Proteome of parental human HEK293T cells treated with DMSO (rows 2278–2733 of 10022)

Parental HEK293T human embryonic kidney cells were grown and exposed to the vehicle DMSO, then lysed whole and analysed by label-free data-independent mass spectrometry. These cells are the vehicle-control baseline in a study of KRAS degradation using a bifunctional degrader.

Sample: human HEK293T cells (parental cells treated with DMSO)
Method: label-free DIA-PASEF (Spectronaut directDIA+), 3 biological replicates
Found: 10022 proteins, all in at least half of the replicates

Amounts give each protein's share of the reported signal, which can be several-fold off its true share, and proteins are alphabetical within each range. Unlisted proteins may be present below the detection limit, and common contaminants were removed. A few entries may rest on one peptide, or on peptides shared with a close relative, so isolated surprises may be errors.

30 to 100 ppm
AAGAB (Alpha- and gamma-adaptin-binding protein p34)
AAMDC (Mth938 domain-containing protein)
ABCF3 (ATP-binding cassette sub-family F member 3)
ABHD14B (Putative protein-lysine deacylase ABHD14B)
ABI1 (Abl interactor 1)
ABRAXAS2 (BRISC complex subunit Abraxas 2)
ACAA1 (3-ketoacyl-CoA thiolase, peroxisomal)
ACOT1 (Acyl-coenzyme A thioesterase 1)
ACOT9 (Acyl-coenzyme A thioesterase 9, mitochondrial)
ACP2 (Lysosomal acid phosphatase)
ACSS3 (Acyl-CoA synthetase short-chain family member 3, mitochondrial)
ACTR3B (Actin-related protein 3B)
ADNP (Activity-dependent neuroprotector homeobox protein)
AFG2A (ATPase family gene 2 protein homolog A)
AGFG1 (Arf-GAP domain and FG repeat-containing protein 1)
AKAP1 (A-kinase anchor protein 1, mitochondrial)
AKAP8 (A-kinase anchor protein 8)
AKAP8L (A-kinase anchor protein 8-like)
ALCAM (CD166 antigen)
ALDH6A1 (Methylmalonate-semialdehyde/malonate-semialdehyde dehydrogenase [acylating], mitochondrial)
ALG5 (Dolichyl-phosphate beta-glucosyltransferase)
ALKBH5 (RNA demethylase ALKBH5)
AMFR (E3 ubiquitin-protein ligase AMFR)
ARFIP2 (Arfaptin-2)
ARHGAP1 (Rho GTPase-activating protein 1)
ARHGAP17 (Rho GTPase-activating protein 17)
ARHGEF1 (Rho guanine nucleotide exchange factor 1)
ARL6IP4 (ADP-ribosylation factor-like protein 6-interacting protein 4)
ARMC1 (Armadillo repeat-containing protein 1)
ASCC2 (Activating signal cointegrator 1 complex subunit 2)
ASCC3 (Activating signal cointegrator 1 complex subunit 3)
ATG13 (Autophagy-related protein 13)
ATP6V1D (V-type proton ATPase subunit D)
AURKA (Aurora kinase A)
BABAM2 (BRISC and BRCA1-A complex member 2)
BLTP3A (Bridge-like lipid transfer protein family member 3A)
BNIP1 (Vesicle transport protein SEC20)
BPNT2 (Golgi-resident adenosine 3',5'-bisphosphate 3'-phosphatase)
BRD3 (Bromodomain-containing protein 3)
C9orf78 (Splicing factor C9orf78)
CADM1 (Cell adhesion molecule 1)
CCDC22 (Coiled-coil domain-containing protein 22)
CCDC25 (Coiled-coil domain-containing protein 25)
CCDC51 (Mitochondrial potassium channel)
CD47 (Leukocyte surface antigen CD47)
CDC34 (Ubiquitin-conjugating enzyme E2 R1)
CDC40 (Pre-mRNA-processing factor 17)
CDK9 (Cyclin-dependent kinase 9)
CDKAL1 (Threonylcarbamoyladenosine tRNA methylthiotransferase)
CDKN2A (Cyclin-dependent kinase inhibitor 2A)
CELF2 (CUGBP Elav-like family member 2)
CEP170 (Centrosomal protein of 170 kDa)
CEPT1 (Choline/ethanolaminephosphotransferase 1)
CFAP298 (Cilia- and flagella-associated protein 298)
CHAF1A (Chromatin assembly factor 1 subunit A)
CHLSN (Protein cholesin)
CHMP2A (Charged multivesicular body protein 2a)
CHMP3 (Charged multivesicular body protein 3)
CHMP4A (Charged multivesicular body protein 4a)
CHMP5 (Charged multivesicular body protein 5)
CHP1 (Calcineurin B homologous protein 1)
CIP2A (Protein CIP2A)
CLASP2 (CLIP-associating protein 2)
CLEC16A (Protein CLEC16A)
CLN6 (Ceroid-lipofuscinosis neuronal protein 6)
CLPTM1L (Lipid scramblase CLPTM1L)
CMSS1 (Protein CMSS1)
CNIH4 (Protein cornichon homolog 4)
CNN2 (Calponin-2)
CNOT2 (CCR4-NOT transcription complex subunit 2)
CNOT3 (CCR4-NOT transcription complex subunit 3)
COIL (Coilin)
COL16A1 (Collagen alpha-1(XVI) chain)
COMMD2 (COMM domain-containing protein 2)
COMMD4 (COMM domain-containing protein 4)
COMT (Catechol O-methyltransferase)
COX5B (Cytochrome c oxidase subunit 5B, mitochondrial)
CSNK1E (Casein kinase I isoform epsilon)
CTDSPL2 (CTD small phosphatase-like protein 2)
CTSB (Cathepsin B)
CTSC (Dipeptidyl peptidase 1)
CUL5 (Cullin-5)
CUSTOS (Protein CUSTOS)
CWC15 (Spliceosome-associated protein CWC15 homolog)
CWC27 (Spliceosome-associated protein CWC27 homolog)
DACH1 (Dachshund homolog 1)
DAD1 (Dolichyl-diphosphooligosaccharide--protein glycosyltransferase subunit DAD1)
DBR1 (Lariat debranching enzyme)
DCAF8 (DDB1- and CUL4-associated factor 8)
DDX24 (ATP-dependent RNA helicase DDX24)
DDX54 (ATP-dependent RNA helicase DDX54)
DECR1 (2,4-dienoyl-CoA reductase [(3E)-enoyl-CoA-producing], mitochondrial)
DEDD (Death effector domain-containing protein)
DHPS (Deoxyhypusine synthase)
DHRS7 (Dehydrogenase/reductase SDR family member 7)
DHX29 (ATP-dependent RNA helicase DHX29)
DICER1 (Endoribonuclease Dicer)
DNAJC13 (DnaJ homolog subfamily C member 13)
DOCK4 (Dedicator of cytokinesis protein 4)
DPCD (Protein DPCD)
DR1 (Protein Dr1)
DUS3L (tRNA-dihydrouridine(47) synthase [NAD(P)(+)]-like)
DUSP9 (Dual specificity protein phosphatase 9)
DYNC1I2 (Cytoplasmic dynein 1 intermediate chain 2)
DYNC1LI2 (Cytoplasmic dynein 1 light intermediate chain 2)
EDC3 (Enhancer of mRNA-decapping protein 3)
EED (Polycomb protein EED)
EIF1AD (Probable RNA-binding protein EIF1AD)
EIF2AK2 (Interferon-induced, double-stranded RNA-activated protein kinase)
EIF4E2 (Eukaryotic translation initiation factor 4E type 2)
ELP2 (Elongator complex protein 2)
ELP3 (Elongator complex protein 3)
EMC4 (ER membrane protein complex subunit 4)
ENSEMBL:ENSBTAP00000024462 (taurus) 47 kDa protein)
ERAL1 (GTPase Era, mitochondrial)
ESF1 (ESF1 homolog)
EXOC8 (Exocyst complex component 8)
EXOSC5 (Exosome complex component RRP46)
FAM136A (Protein FAM136A)
FIS1 (Mitochondrial fission 1 protein)
FLNC (Filamin-C)
FLYWCH1 (FLYWCH-type zinc finger-containing protein 1)
FNTA (Protein farnesyltransferase/geranylgeranyltransferase type-1 subunit alpha)
FOXK1 (Forkhead box protein K1)
FRG1 (Protein FRG1)
GAA (Lysosomal alpha-glucosidase)
GATD1 (Glutamine amidotransferase-like class 1 domain-containing protein 1)
GATD3 (Glutamine amidotransferase-like class 1 domain-containing protein 3, mitochondrial)
GCA (Grancalcin)
GCDH (Glutaryl-CoA dehydrogenase, mitochondrial)
GET4 (Golgi to ER traffic protein 4 homolog)
GFUS (GDP-L-fucose synthase)
GINS4 (DNA replication complex GINS protein SLD5)
GMNN (Geminin)
GMPPA (Mannose-1-phosphate guanylyltransferase regulatory subunit alpha)
GNA11 (Guanine nucleotide-binding protein subunit alpha-11)
GNA13 (Guanine nucleotide-binding protein subunit alpha-13)
GNAQ (Guanine nucleotide-binding protein G(q) subunit alpha)
GNL3L (Guanine nucleotide-binding protein-like 3-like protein)
GOLPH3 (Golgi phosphoprotein 3)
GPAA1 (GPI-anchor transamidase component GPAA1)
GPATCH11 (G patch domain-containing protein 11)
GPATCH4 (G patch domain-containing protein 4)
GPD2 (Glycerol-3-phosphate dehydrogenase, mitochondrial)
GRK2 (Beta-adrenergic receptor kinase 1)
GSK3A (Glycogen synthase kinase-3 alpha)
GSK3B (Glycogen synthase kinase-3 beta)
GSN (Gelsolin)
GSTZ1 (Maleylacetoacetate isomerase)
GTF3C2 (General transcription factor 3C polypeptide 2)
GTF3C3 (General transcription factor 3C polypeptide 3)
HAGH (Hydroxyacylglutathione hydrolase, mitochondrial)
HGH1 (Protein HGH1 homolog)
HIBCH (3-hydroxyisobutyryl-CoA hydrolase, mitochondrial)
HOXA5 (Homeobox protein Hox-A5)
HSD17B11 (Estradiol 17-beta-dehydrogenase 11)
HSDL2 (Hydroxysteroid dehydrogenase-like protein 2)
IDH3G (Isocitrate dehydrogenase [NAD] subunit gamma, mitochondrial)
IGF2R (Cation-independent mannose-6-phosphate receptor)
ILVBL (2-hydroxyacyl-CoA lyase 2)
INCENP (Inner centromere protein)
INPP5F (Phosphatidylinositide phosphatase SAC2)
INTS13 (Integrator complex subunit 13)
INTS3 (Integrator complex subunit 3)
INTS7 (Integrator complex subunit 7)
IQCB1 (IQ calmodulin-binding motif-containing protein 1)
ITGB1 (Integrin beta-1)
ITPK1 (Inositol-tetrakisphosphate 1-kinase)
IVD (Isovaleryl-CoA dehydrogenase, mitochondrial)
KDM1B (Lysine-specific histone demethylase 2)
KDM3B (Lysine-specific demethylase 3B)
KDM5C (Lysine-specific demethylase 5C)
KGD4 (Alpha-ketoglutarate dehydrogenase component 4)
KIF2C (Kinesin-like protein KIF2C)
KIF4A (Chromosome-associated kinesin KIF4A)
KNOP1 (Lysine-rich nucleolar protein 1)
KRI1 (Protein KRI1 homolog)
L3HYPDH (Trans-3-hydroxy-L-proline dehydratase)
LARP4B (La-related protein 4B)
LIG1 (DNA ligase 1)
LIMS1 (LIM and senescent cell antigen-like-containing domain protein 1)
LIN7C (Protein lin-7 homolog C)
LLPH (Protein LLP homolog)
LMOD1 (Leiomodin-1)
LONP2 (Lon protease homolog 2, peroxisomal)
LPCAT1 (Lysophosphatidylcholine acyltransferase 1)
LRPAP1 (Alpha-2-macroglobulin receptor-associated protein)
LRRC57 (Leucine-rich repeat-containing protein 57)
LRWD1 (Leucine-rich repeat and WD repeat-containing protein 1)
LSG1 (Large subunit GTPase 1 homolog)
LSM1 (U6 snRNA-associated Sm-like protein LSm1)
LSM14A (Protein LSM14 homolog A)
LSM7 (U6 snRNA-associated Sm-like protein LSm7)
LYPLA2 (Acyl-protein thioesterase 2)
LYRM7 (Complex III assembly factor LYRM7)
MACROH2A2 (Core histone macro-H2A.2)
MAGT1 (Dolichyl-diphosphooligosaccharide--protein glycosyltransferase subunit MAGT1)
MAP1B (Microtubule-associated protein 1B)
MAP7D3 (MAP7 domain-containing protein 3)
MBNL1 (Muscleblind-like protein 1)
MEMO1 (Protein MEMO1)
METTL13 (eEF1A lysine and N-terminal methyltransferase)
MGAT2 (Alpha-1,6-mannosyl-glycoprotein 2-beta-N-acetylglucosaminyltransferase)
MGME1 (Mitochondrial genome maintenance exonuclease 1)
MINDY3 (Ubiquitin carboxyl-terminal hydrolase MINDY-3)
MIPEP (Mitochondrial intermediate peptidase)
MKRN2 (E3 ubiquitin-protein ligase makorin-2)
MMGT1 (ER membrane protein complex subunit 5)
MMS19 (MMS19 nucleotide excision repair protein homolog)
MMUT (Methylmalonyl-CoA mutase, mitochondrial)
MORF4L1 (Mortality factor 4-like protein 1)
MOV10 (Helicase MOV-10)
MRPL12 (Large ribosomal subunit protein bL12m)
MRPL15 (Large ribosomal subunit protein uL15m)
MRPL18 (Large ribosomal subunit protein uL18m)
MRPL21 (Large ribosomal subunit protein bL21m)
MRPL27 (Large ribosomal subunit protein bL27m)
MRPL40 (Large ribosomal subunit protein mL40)
MRPL48 (Large ribosomal subunit protein mL48)
MRPL50 (Large ribosomal subunit protein mL50)
MRPL54 (Large ribosomal subunit protein mL54)
MRPS15 (Small ribosomal subunit protein uS15m)
MRPS30 (Large ribosomal subunit protein mL65)
MRPS6 (Small ribosomal subunit protein bS6m)
MRPS9 (Small ribosomal subunit protein uS9m)
MT-CO1 (Cytochrome c oxidase subunit 1)
MTX2 (Metaxin-2)
MYCBP2 (E3 ubiquitin-protein ligase MYCBP2)
MYEF2 (Myelin expression factor 2)
MYO6 (Unconventional myosin-VI)
NACC1 (Nucleus accumbens-associated protein 1)
NAGK (N-acetyl-D-glucosamine kinase)
NARS2 (Asparaginyl-tRNA synthetase)
NBN (Nibrin)
NCAPD3 (Condensin-2 complex subunit D3)
NCAPG2 (Condensin-2 complex subunit G2)
NCBP3 (Nuclear cap-binding protein subunit 3)
NCK1 (SH2/SH3 adapter protein NCK1)
NDC1 (Nucleoporin NDC1)
NDUFA5 (NADH dehydrogenase [ubiquinone] 1 alpha subcomplex subunit 5)
NDUFA7 (NADH dehydrogenase [ubiquinone] 1 alpha subcomplex subunit 7)
NDUFB6 (NADH dehydrogenase [ubiquinone] 1 beta subcomplex subunit 6)
NDUFB9 (NADH dehydrogenase [ubiquinone] 1 beta subcomplex subunit 9)
NEFL (Neurofilament light polypeptide)
NEK7 (Serine/threonine-protein kinase Nek7)
NEK9 (Serine/threonine-protein kinase Nek9)
NELFA (Negative elongation factor A)
NEMF (Ribosome quality control complex subunit NEMF)
NIP7 (60S ribosome subunit biogenesis protein NIP7 homolog)
NKAP (NF-kappa-B-activating protein)
NME2P1 (Putative nucleoside diphosphate kinase)
NME3 (Nucleoside diphosphate kinase 3)
NOC3L (Nucleolar complex protein 3 homolog)
NOL6 (Nucleolar protein 6)
NOL7 (U3 small nucleolar RNA-associated protein NOL7)
NOP10 (H/ACA ribonucleoprotein complex subunit 3)
NOP16 (Nucleolar protein 16)
NOP53 (Ribosome biogenesis protein NOP53)
NUBP2 (Cytosolic Fe-S cluster assembly factor NUBP2)
NUCB1 (Nucleobindin-1)
NUCB2 (Nucleobindin-2)
NUDT16L1 (Tudor-interacting repair regulator protein)
NUP58 (Nucleoporin p58/p45)
NUP85 (Nuclear pore complex protein Nup85)
NXN (Nucleoredoxin)
OGFR (Opioid growth factor receptor)
OPA1 (Dynamin-like GTPase OPA1, mitochondrial)
OSBPL11 (Oxysterol-binding protein-related protein 11)
OSTF1 (Osteoclast-stimulating factor 1)
OXA1L (Mitochondrial inner membrane protein OXA1L)
P4HA1 (Prolyl 4-hydroxylase subunit alpha-1)
PAK4 (Serine/threonine-protein kinase PAK 4)
PARP2 (Poly [ADP-ribose] polymerase 2)
PAWR (PRKC apoptosis WT1 regulator protein)
PDCD2 (Programmed cell death protein 2)
PDCD4 (Programmed cell death protein 4)
PEF1 (Peflin)
PHAX (Phosphorylated adapter RNA export protein)
PIBF1 (Progesterone-induced-blocking factor 1)
PIP5K1A (Phosphatidylinositol 4-phosphate 5-kinase type-1 alpha)
PIR (Pirin)
PITHD1 (PITH domain-containing protein 1)
PITPNA (Phosphatidylinositol transfer protein alpha isoform)
PLCG1 (1-phosphatidylinositol 4,5-bisphosphate phosphodiesterase gamma-1)
PLEC (Plectin)
PLOD1 (Procollagen-lysine,2-oxoglutarate 5-dioxygenase 1)
PLOD2 (Procollagen-lysine,2-oxoglutarate 5-dioxygenase 2)
PLOD3 (Multifunctional procollagen lysine hydroxylase and glycosyltransferase LH3)
POGLUT3 (Protein O-glucosyltransferase 3)
POLD2 (DNA polymerase delta subunit 2)
POLR1G (DNA-directed RNA polymerase I subunit RPA34)
POTEF (POTE ankyrin domain family member F)
PPHLN1 (Periphilin-1)
PPIL3 (Peptidyl-prolyl cis-trans isomerase-like 3)
PPM1F (Protein phosphatase 1F)
PPP1R10 (Serine/threonine-protein phosphatase 1 regulatory subunit 10)
PPP1R2 (Protein phosphatase inhibitor 2)
PPP1R9A (Neurabin-1)
PPP2R5C (Serine/threonine-protein phosphatase 2A 56 kDa regulatory subunit gamma isoform)
PRAF2 (PRA1 family protein 2)
PRCP (Lysosomal Pro-X carboxypeptidase)
PREPL (Prolyl endopeptidase-like)
PRKAA2 (5'-AMP-activated protein kinase catalytic subunit alpha-2)
PRKAB1 (5'-AMP-activated protein kinase subunit beta-1)
PRKRA (Interferon-inducible double-stranded RNA-dependent protein kinase activator A)
PRPF38B (Pre-mRNA-splicing factor 38B)
PRPSAP1 (Phosphoribosyl pyrophosphate synthase-associated protein 1)
PSMG3 (Proteasome assembly chaperone 3)
PTGES2 (Prostaglandin E synthase 2)
PTPN23 (Tyrosine-protein phosphatase non-receptor type 23)
PTRH2 (Peptidyl-tRNA hydrolase 2, mitochondrial)
QRICH1 (Transcriptional regulator QRICH1)
QTRT1 (Queuine tRNA-ribosyltransferase catalytic subunit 1)
RAB32 (Ras-related protein Rab-32)
RAB35 (Ras-related protein Rab-35)
RAB3GAP1 (Rab3 GTPase-activating protein catalytic subunit)
RAB5B (Ras-related protein Rab-5B)
RAB8B (Ras-related protein Rab-8B)
RAB9A (Ras-related protein Rab-9A)
RABGGTA (Geranylgeranyl transferase type-2 subunit alpha)
RABL3 (Rab-like protein 3)
RABL6 (Rab-like protein 6)
RAP1A (Ras-related protein Rap-1A)
RBBP6 (E3 ubiquitin-protein ligase RBBP6)
RBFOX2 (RNA binding protein fox-1 homolog 2)
RBM12B (RNA-binding protein 12B)
RBM33 (RNA-binding protein 33)
RBPJ (Recombining binding protein suppressor of hairless)
REPS1 (RalBP1-associated Eps domain-containing protein 1)
RFC1 (Replication factor C subunit 1)
RFT1 (Man(5)GlcNAc(2)-PP-dolichol translocation protein RFT1)
RHOC (Rho-related GTP-binding protein RhoC)
RIC8A (Chaperone Ric-8A)
RMDN3 (Regulator of microtubule dynamics protein 3)
RNF114 (E3 ubiquitin-protein ligase RNF114)
RNF138 (E3 ubiquitin-protein ligase RNF138)
RNMT (mRNA cap guanine-N(7) methyltransferase)
ROCK1 (Rho-associated protein kinase 1)
RPE (Ribulose-phosphate 3-epimerase)
RPF2 (Ribosome production factor 2 homolog)
RPIA (Ribose-5-phosphate isomerase)
RPP30 (Ribonuclease P protein subunit p30)
RPS27L (Ribosomal protein eS27-like)
RPS6KB1 (Ribosomal protein S6 kinase beta-1)
RRAGA (Ras-related GTP-binding protein A)
SAP30BP (SAP30-binding protein)
SBF1 (Myotubularin-related protein 5)
SCAMP2 (Secretory carrier-associated membrane protein 2)
SCARB1 (Scavenger receptor class B member 1)
SCARB2 (Lysosome membrane protein 2)
SCML2 (Sex comb on midleg-like protein 2)
SCPEP1 (Retinoid-inducible serine carboxypeptidase)
SCYL2 (SCY1-like protein 2)
SEC16A (Protein transport protein Sec16A)
SEC23B (Protein transport protein Sec23B)
SEC24A (Protein transport protein Sec24A)
SEC24B (Protein transport protein Sec24B)
SELENBP1 (Methanethiol oxidase)
SENP3 (Sentrin-specific protease 3)
SEPTIN6 (Septin-6)
SFXN4 (Sideroflexin-4)
SGTB (Small glutamine-rich tetratricopeptide repeat-containing protein beta)
SHOC2 (Leucine-rich repeat protein SHOC-2)
SIN3A (Paired amphipathic helix protein Sin3a)
SKIC2 (Superkiller complex protein 2)
SLC25A17 (Peroxisomal membrane protein PMP34)
SLC27A4 (Long-chain fatty acid transport protein 4)
SLC29A1 (Equilibrative nucleoside transporter 1)
SLC2A1 (Solute carrier family 2, facilitated glucose transporter member 1)
SMAD1 (Mothers against decapentaplegic homolog 1)
SMAD2 (Mothers against decapentaplegic homolog 2)
SMAP1 (Stromal membrane-associated protein 1)
SMCHD1 (Structural maintenance of chromosomes flexible hinge domain-containing protein 1)
SMPD4 (Sphingomyelin phosphodiesterase 4)
SNRNP27 (U4/U6.U5 small nuclear ribonucleoprotein 27 kDa protein)
SNX12 (Sorting nexin-12)
SNX17 (Sorting nexin-17)
SOAT1 (Sterol O-acyltransferase 1)
SORT1 (Sortilin)
SPC25 (Kinetochore protein Spc25)
SPEN (Msx2-interacting protein)
SPG11 (Spatacsin)
SPR (Sepiapterin reductase)
SPRYD4 (SPRY domain-containing protein 4)
SRPK2 (SRSF protein kinase 2)
STAMBP (STAM-binding protein)
STAT3 (Signal transducer and activator of transcription 3)
STIM1 (Stromal interaction molecule 1)
STK4 (Serine/threonine-protein kinase 4)
SUMF2 (Inactive C-alpha-formylglycine-generating enzyme 2)
SUPV3L1 (ATP-dependent RNA helicase SUPV3L1, mitochondrial)
SYNGR2 (Synaptogyrin-2)
TACC3 (Transforming acidic coiled-coil-containing protein 3)
TASOR2 (Protein TASOR 2)
TAX1BP3 (Tax1-binding protein 3)
TBCC (Tubulin-specific chaperone C)
TBCK (TBC domain-containing protein kinase-like protein)
TBL2 (Transducin beta-like protein 2)
TCAF2 (TRPM8 channel-associated factor 2)
TERF2IP (Telomeric repeat-binding factor 2-interacting protein 1)
TFB1M (Dimethyladenosine transferase 1, mitochondrial)
TFIP11 (Tuftelin-interacting protein 11)
THEM6 (Protein THEM6)
TIMM13 (Mitochondrial import inner membrane translocase subunit Tim13)
TIMM17B (Mitochondrial import inner membrane translocase subunit Tim17-B)
TJP1 (Tight junction protein 1)
TLE3 (Transducin-like enhancer protein 3)
TMED1 (Transmembrane emp24 domain-containing protein 1)
TMED4 (Transmembrane emp24 domain-containing protein 4)
TMEM135 (Transmembrane protein 135)
TMEM167A (Protein kish-A)
TMEM214 (Transmembrane protein 214)
TMEM38B (Trimeric intracellular cation channel type B)
TOM1 (Target of Myb1 membrane trafficking protein)
TOR1AIP2 (Torsin-1A-interacting protein 2)
TP53 (Cellular tumor antigen p53)
TP53BP2 (Apoptosis-stimulating of p53 protein 2)
TP53RK (EKC/KEOPS complex subunit TP53RK)
TRABD (TraB domain-containing protein)
TRAPPC1 (Trafficking protein particle complex subunit 1)
TRMT5 (tRNA (guanine(37)-N(1))-methyltransferase)
TSG101 (Tumor susceptibility gene 101 protein)
TTC4 (Tetratricopeptide repeat protein 4)
TTF2 (Transcription termination factor 2)
TTLL4 (Tubulin monoglutamylase TTLL4)
TUBB3 (Tubulin beta-3 chain)
TUBB4A (Tubulin beta-4A chain)
UBA3 (NEDD8-activating enzyme E1 catalytic subunit)
UBE2H (Ubiquitin-conjugating enzyme E2 H)
UBE4A (Ubiquitin conjugation factor E4 A)
UBQLN2 (Ubiquilin-2)
UBR5 (E3 ubiquitin-protein ligase UBR5)
UBR7 (Putative E3 ubiquitin-protein ligase UBR7)
UQCRQ (Cytochrome b-c1 complex subunit 8)
URB1 (Nucleolar pre-ribosomal-associated protein 1)
USP19 (Ubiquitin carboxyl-terminal hydrolase 19)
UTP14A (U3 small nucleolar RNA-associated protein 14 homolog A)
UTP25 (U3 small nucleolar RNA-associated protein 25 homolog)
UTP4 (U3 small nucleolar RNA-associated protein 4 homolog)
VMA21 (Vacuolar ATPase assembly integral membrane protein VMA21)
VPS52 (Vacuolar protein sorting-associated protein 52 homolog)
WASH3P/WASH2P (Putative WAS protein family homolog 3)
WASHC5 (WASH complex subunit 5)
WBP2 (WW domain-binding protein 2)
WDHD1 (WD repeat and HMG-box DNA-binding protein 1)
WNK1 (Serine/threonine-protein kinase WNK1)
YAP1 (Transcriptional coactivator YAP1)
YES1 (Tyrosine-protein kinase Yes)
YLPM1 (YLP motif-containing protein 1)
YTHDC2 (3'-5' RNA helicase YTHDC2)
ZCCHC8 (Zinc finger CCHC domain-containing protein 8)
ZNF598 (E3 ubiquitin-protein ligase ZNF598)
ZNF638 (Zinc finger protein 638)
ZNF687 (Zinc finger protein 687)
ZNF703 (Zinc finger protein 703)
ZNRD2 (Protein ZNRD2)